== PF0418 (methanol dehydrogenase regulatory protein) in Pyrococcus furiosus ==

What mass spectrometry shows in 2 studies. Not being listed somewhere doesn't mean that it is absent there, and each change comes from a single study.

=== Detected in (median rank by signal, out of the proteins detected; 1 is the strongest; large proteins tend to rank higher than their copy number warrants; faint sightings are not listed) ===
* cultured cells; no. 320 of 780 (2 studies, 290 to 350)

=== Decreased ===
* Pyrococcus furiosus DSM 3638 cells | severe heat shock (1 h) vs control | 1.8× (n=2)
* Pyrococcus furiosus DSM 3638 cells | severe heat shock (2 h) vs control | 1.8× (n=2)
* Pyrococcus furiosus DSM 3638 cells | severe heat shock (3 h) vs control | 1.9× (n=2)